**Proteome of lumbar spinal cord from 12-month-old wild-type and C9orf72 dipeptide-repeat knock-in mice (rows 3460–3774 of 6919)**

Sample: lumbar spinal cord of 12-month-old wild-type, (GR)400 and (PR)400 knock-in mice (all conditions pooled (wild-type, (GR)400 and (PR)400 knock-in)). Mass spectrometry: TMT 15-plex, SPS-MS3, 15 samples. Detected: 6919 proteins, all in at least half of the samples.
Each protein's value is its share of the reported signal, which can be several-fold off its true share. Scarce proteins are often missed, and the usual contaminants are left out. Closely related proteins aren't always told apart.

| gene name | amount (ppm) |
| --- | --- |
| Celf2 | 28 |
| Stx16 | 28 |
| Magohb/Magoh | 28 |
| Phka1 | 28 |
| Mrps34 | 28 |
| Znfx1 | 28 |
| Jmy | 28 |
| Mkrn2 | 28 |
| Des | 27 |
| Reps2 | 27 |
| Cnpy3 | 27 |
| Sumo2 | 27 |
| Fgfr1op2 | 27 |
| Pomgnt2 | 27 |
| Ccdc127 | 27 |
| Apba1 | 27 |
| Iqcb1 | 27 |
| Aars2 | 27 |
| Galk2 | 27 |
| Itfg1 | 27 |
| Sh3bp1 | 27 |
| Memo1 | 27 |
| Phlpp1 | 27 |
| Atp2c1 | 27 |
| Thsd7a | 27 |
| Cfap36 | 27 |
| Nagk | 27 |
| Slc38a3 | 27 |
| Mrps22 | 27 |
| Pter | 27 |
| Smap1 | 27 |
| Fyco1 | 27 |
| Timm29 | 27 |
| Spryd4 | 27 |
| Rps28 | 27 |
| Rab9b | 27 |
| Cntnap4 | 27 |
| Tex264 | 27 |
| Taok2 | 27 |
| Cdk5r2 | 27 |
| Eif1 | 27 |
| Sipa1l2 | 27 |
| Mapk8ip1 | 27 |
| Grn | 27 |
| Mrpl37 | 27 |
| Abhd4 | 27 |
| Dek | 27 |
| Efnb1 | 27 |
| Reck | 27 |
| Ewsr1 | 27 |
| Gda | 27 |
| Tcea1 | 27 |
| Bod1 | 27 |
| Serinc5 | 27 |
| Rufy2 | 27 |
| Ddrgk1 | 27 |
| Mrpl2 | 27 |
| Cherp | 27 |
| Mix23 | 26 |
| Fbxo3 | 26 |
| Abracl | 26 |
| Gipc1 | 26 |
| Cert1 | 26 |
| Ankrd34b | 26 |
| Ifit3 | 26 |
| Fbl | 26 |
| Plin2 | 26 |
| Serpina1e | 26 |
| Slc7a5 | 26 |
| Cavin3 | 26 |
| Dnajc19 | 26 |
| Cdc42ep1 | 26 |
| Serinc1 | 26 |
| Elmod2 | 26 |
| Mrps30 | 26 |
| Lsm14a | 26 |
| Tm9sf4 | 26 |
| Rab3c | 26 |
| Arsb | 26 |
| Gjb6 | 26 |
| Rb1cc1 | 26 |
| Pqbp1 | 26 |
| Map3k20 | 26 |
| Ankrd17 | 26 |
| Atp5f1d | 26 |
| Phlda3 | 26 |
| Gfpt1 | 26 |
| Cfap157 | 26 |
| Lbr | 26 |
| Niban1 | 26 |
| Fmr1 | 26 |
| Naa25 | 26 |
| Dars2 | 26 |
| Sdf2 | 26 |
| Stx8 | 26 |
| Ccdc177 | 26 |
| Polr2b | 26 |
| Kpna6 | 26 |
| Sart3 | 26 |
| Phaf1 | 26 |
| Gfus | 26 |
| Emc2 | 26 |
| Lipe | 26 |
| Rbx1 | 26 |
| Ttbk2 | 26 |
| Msi2 | 26 |
| Clvs1 | 26 |
| Snx16 | 26 |
| Aldh16a1 | 26 |
| Mib1 | 26 |
| Ergic3 | 26 |
| Letmd1 | 26 |
| Stt3a | 26 |
| Spag7 | 25 |
| Aldh1a2 | 25 |
| Tatdn1 | 25 |
| Supt5h | 25 |
| Tp53bp2 | 25 |
| Kdsr | 25 |
| Zc3h4 | 25 |
| Golim4 | 25 |
| Supv3l1 | 25 |
| Vamp3 | 25 |
| Slc25a15 | 25 |
| Adcy8 | 25 |
| Lrrfip2 | 25 |
| Smyd5 | 25 |
| Fads2 | 25 |
| Stk3 | 25 |
| Pelo | 25 |
| Mtatp8 | 25 |
| Dync2i2 | 25 |
| Flywch1 | 25 |
| Ilkap | 25 |
| Snapin | 25 |
| Wdr77 | 25 |
| Mrpl53 | 25 |
| H3c2 | 25 |
| Prkag2 | 25 |
| Stk10 | 25 |
| Lclat1 | 25 |
| Ttc3 | 25 |
| Dnajb12 | 25 |
| Nipsnap3b | 25 |
| Jakmip3 | 25 |
| P2rx7 | 25 |
| Ankrd46 | 25 |
| Wdr82 | 25 |
| Rab28 | 25 |
| Lancl3 | 25 |
| Gprasp2 | 25 |
| Tesc | 25 |
| Fcho2 | 25 |
| Slc25a19 | 25 |
| P01864 | 25 |
| Rbm17 | 25 |
| Cnst | 25 |
| C2cd2 | 25 |
| Bcl2l2 | 25 |
| B2m | 25 |
| Zfyve19 | 25 |
| Fbxl20 | 25 |
| Q8VE95 | 25 |
| Pctp | 25 |
| Dhfr | 25 |
| Patj | 25 |
| Ppp1r3f | 25 |
| Lamp5 | 25 |
| Trip12 | 25 |
| Nde1 | 25 |
| Hmgn3 | 25 |
| Rab9a | 25 |
| Tspyl4 | 24 |
| Hebp1 | 24 |
| Chdh | 24 |
| Atcay | 24 |
| Nup107 | 24 |
| Rimkla | 24 |
| Osbpl3 | 24 |
| Dhrs7 | 24 |
| Arl2 | 24 |
| C1qa | 24 |
| Art3 | 24 |
| Mlst8 | 24 |
| Fundc2 | 24 |
| Clip3 | 24 |
| Rmnd1 | 24 |
| Mycbp | 24 |
| Cyth1 | 24 |
| Itpr2 | 24 |
| Cul4a | 24 |
| Abcd2 | 24 |
| Iglon5 | 24 |
| Phip | 24 |
| Pnpo | 24 |
| Ubr3 | 24 |
| Tmcc2 | 24 |
| Calcrl | 24 |
| Rragb | 24 |
| Mapkap1 | 24 |
| Anks1a | 24 |
| Selenoo | 24 |
| Ano10 | 24 |
| Commd9 | 24 |
| Efr3a | 24 |
| Rmc1 | 24 |
| Timm8b | 24 |
| Ggt1 | 24 |
| Hemk2 | 24 |
| Ppcs | 24 |
| Yes1 | 24 |
| Itga3 | 24 |
| Rer1 | 24 |
| Kctd4 | 24 |
| Rbm26 | 24 |
| Larp7 | 24 |
| Ptpmt1 | 24 |
| Scamp3 | 24 |
| Kbtbd3 | 24 |
| Cttnbp2nl | 24 |
| Asah2 | 24 |
| Nemf | 24 |
| Parva | 24 |
| Syt6 | 24 |
| Lysmd1 | 24 |
| Hcls1 | 24 |
| Gprasp1 | 24 |
| Pts | 24 |
| Sec11a | 24 |
| Hapln3 | 24 |
| Fam234a | 24 |
| Kif3c | 24 |
| Zdhhc20 | 24 |
| Scyl2 | 24 |
| Pld3 | 24 |
| Ophn1 | 24 |
| Nek1 | 24 |
| Gabra1 | 24 |
| Zc3h14 | 23 |
| Sorcs2 | 23 |
| Map4k4 | 23 |
| Arhgap27 | 23 |
| Mdp1 | 23 |
| Ccdc136 | 23 |
| Aprt | 23 |
| Ppef1 | 23 |
| Lmcd1 | 23 |
| Csdc2 | 23 |
| Abca9 | 23 |
| Gigyf1 | 23 |
| Mto1 | 23 |
| Triap1 | 23 |
| Arhgap17 | 23 |
| Arfip2 | 23 |
| Nucks1 | 23 |
| Mrpl41 | 23 |
| Rbm4b | 23 |
| Ggps1 | 23 |
| Htatsf1 | 23 |
| Ppp1r11 | 23 |
| Clstn3 | 23 |
| Reep2 | 23 |
| Trpm7 | 23 |
| Focad | 23 |
| Numb | 23 |
| Pde12 | 23 |
| Map3k7 | 23 |
| Ptpn5 | 23 |
| Cnnm2 | 23 |
| Rnps1 | 23 |
| Snx32 | 23 |
| Npl | 23 |
| Samd14 | 23 |
| Gstt2 | 23 |
| Cox7a2l | 23 |
| Tmf1 | 23 |
| Tdrp | 23 |
| Selenow | 23 |
| Miga1 | 23 |
| Mrps5 | 23 |
| Pik3cb | 23 |
| Diaph2 | 23 |
| Poldip2 | 23 |
| Hspb8 | 23 |
| Kcnq2 | 23 |
| Vps26c | 23 |
| Ganc | 23 |
| Scrg1 | 23 |
| Ncoa5 | 23 |
| Cfdp1 | 23 |
| Bag1 | 23 |
| Zer1 | 23 |
| Ufc1 | 23 |
| Fam3c | 23 |
| Nxf1 | 23 |
| Cpsf7 | 23 |
| Oxsm | 23 |
| Nanp | 22 |
| Bdh2 | 22 |
| Dcxr | 22 |
| Mme | 22 |
| Rpl22l1 | 22 |
| Sec63 | 22 |
| Bcat2 | 22 |
| Mindy2 | 22 |
| Galnt16 | 22 |
| Ndufa11 | 22 |
| Ano6 | 22 |
| Rabggtb | 22 |
| Nudcd1 | 22 |
| Lifr | 22 |
| Hddc2 | 22 |
| Gid8 | 22 |
| Ltn1 | 22 |
| Naa10 | 22 |